NPL3 (Serine/arginine (SR)-type shuttling mRNA binding protein NPL3), Saccharomyces cerevisiae

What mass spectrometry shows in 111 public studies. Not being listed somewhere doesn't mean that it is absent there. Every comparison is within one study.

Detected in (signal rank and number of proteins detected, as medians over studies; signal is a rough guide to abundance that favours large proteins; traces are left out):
- meiotic cells | #330 of 2600 (1 study)
- cultured cells | #360 of 2800 (95 studies, middle half 290 to 480)
- colonies | #400 of 2500 (1 study)
- yeast bread (Triticum aestivum with Saccharomyces cerevisiae) | #890 of 1400 (1 study)

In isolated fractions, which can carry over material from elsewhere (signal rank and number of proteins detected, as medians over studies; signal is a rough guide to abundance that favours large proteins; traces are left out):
- cultured cells, 78,000 g pellet | #210 of 2800 (1 study)
- cultured cells, 24,000 g pellet | #240 of 3400 (1 study)
- cultured cells, 12,000 g pellet | #270 of 3600 (1 study)
- cultured cells, 1,000 g pellet | #280 of 3900 (1 study)
- cultured cells, pellet fraction (high molecular weight complexes) | #130 of 830 (1 study)
- cultured cells, size-exclusion fraction 5 (high molecular weight) | #120 of 610 (1 study)
- cultured cells, size-exclusion fraction 6 (high molecular weight) | #120 of 580 (1 study)
- cultured cells, 6,000 g pellet | #330 of 4000 (1 study)
- cultured cells, 3,000 g pellet | #350 of 3900 (1 study)
- cultured cells, insoluble fraction | #320 of 3000 (2 studies, 300 to 330)
- cultured cells, soluble fraction | #350 of 2200 (4 studies, 190 to 400)
- cultured cells, nucleus | #430 of 3400 (2 studies, 410 to 460)
- cultured cells, cytosol | #420 of 2600 (1 study)
- cultured cells, mitochondria | #710 of 4100 (1 study)
- cultured cells, crude membranes | #670 of 3500 (1 study)
- cultured cells, chromatin | #1100 of 4300 (2 studies)

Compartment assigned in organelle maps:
- nucleus | yeast cells

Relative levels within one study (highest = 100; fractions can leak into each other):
- fractions of cultured cells: whole 100, crude membranes 53, carbonate-washed membranes 10, ER membranes, Rtn1 immunoisolation 9
- fractions of cultured cells: 1,000 g pellet 100, 78,000 g pellet 93, 3,000 g pellet 83, 24,000 g pellet 77, down to cytosol 43

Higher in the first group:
- 12 °C vs 30 °C [Saccharomyces cerevisiae bioethanol strain Ethanol Red grown in anaerobic glucose-limited chemostats]: 3.8× (n=3)

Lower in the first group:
- ethanol vs glucose as carbon source, wild type [Saccharomyces cerevisiae cells]: 1.5× (n=4)

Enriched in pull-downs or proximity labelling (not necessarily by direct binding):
- telomeric DNA bait vs control DNA bait pull-down [pull-downs with DNA baits from soluble protein extracts of wild-type Saccharomyces cerevisiae cells]: 3.3× (n=4)
- telomeric DNA bait vs control DNA bait pull-down [pull-downs with DNA baits from soluble protein extracts of telomerase-negative (tlc1) Saccharomyces cerevisiae cells at senescence]: 6.7× (n=4)
- Dhh1-TAP pull-down vs total extract [TAP-tag purifications from Saccharomyces cerevisiae cells vs total protein extract of Saccharomyces cerevisiae cells]: 16× (n=3)
- Lsm1-TAP pull-down vs total extract [TAP-tag purifications from Saccharomyces cerevisiae cells vs total protein extract of Saccharomyces cerevisiae cells]: 98× (n=3)
- Lsm7-TAP pull-down vs total extract [TAP-tag purifications from Saccharomyces cerevisiae cells vs total protein extract of Saccharomyces cerevisiae cells]: 86× (n=3)
- Pab1-TAP pull-down vs total extract [TAP-tag purifications from Saccharomyces cerevisiae cells vs total protein extract of Saccharomyces cerevisiae cells]: 18× (n=3)
- Pat1-TAP pull-down vs total extract [TAP-tag purifications from Saccharomyces cerevisiae cells vs total protein extract of Saccharomyces cerevisiae cells]: 32× (n=3)
- Prp43-TAP pull-down vs untagged control pull-down [TAP pull-downs from Saccharomyces cerevisiae BY4741 cells grown in YPD]: 4× (n=4)
- TurboID-V5-Rts3 vs TurboID-V5-Envy [streptavidin pull-downs from biotin-labelled Saccharomyces cerevisiae cells treated with rapamycin (200 ng/ml, 30 min)]: 2.5× (n=3)

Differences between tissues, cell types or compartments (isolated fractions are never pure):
- pellet vs supernatant fraction, unstressed [high-speed sedimentation fractions of cross-linked lysate of Saccharomyces cerevisiae cells expressing Myc-tagged Tpk3]: 3.1× higher (n=3)
- Elo3-isolated ER membranes vs whole cell lysate [Saccharomyces cerevisiae cells expressing Elo3 bait grown in SCD complete medium]: 8.9× lower (n=3)
- Rtn1-isolated ER membranes vs whole cell lysate [Saccharomyces cerevisiae cells expressing Rtn1 bait grown in SCD complete medium]: 7.8× lower (n=3)

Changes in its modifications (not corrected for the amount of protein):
- S182 phosphorylation (Q01560): starvation vs exponential growth [Saccharomyces cerevisiae BY4741 cells]: 10× higher (n=2)
- S212 phosphorylation (Q01560): 8 days of starvation vs exponential growth, both untreated [Saccharomyces cerevisiae cells grown in SD medium]: 20× higher (n=3)
- S212 phosphorylation (Q01560): heat shock vs exponential growth, both untreated [Saccharomyces cerevisiae cells grown in SD medium]: 3.9× higher (n=3)
- S212 phosphorylation (Q01560): nitrogen starvation vs exponential growth, wild type [Saccharomyces cerevisiae wild-type cells grown in synthetic dextrose complete medium]: 1.8× lower (n=6)
- S224 phosphorylation (Q01560): 8 days of starvation vs exponential growth, both untreated [Saccharomyces cerevisiae cells grown in SD medium]: 1.8× lower (n=3)
- S349 phosphorylation (Q01560): rim15 deletion vs wild type, both treated with rapamycin for 1 h [Saccharomyces cerevisiae cells grown in synthetic dextrose complete medium]: 3.8× lower (n=3)
- S349 phosphorylation (Q01560): heat shock vs exponential growth, both untreated [Saccharomyces cerevisiae cells grown in SD medium]: 2× higher (n=3)
- S349 phosphorylation (Q01560): starvation vs exponential growth [Saccharomyces cerevisiae BY4741 cells]: 14× lower (n=2)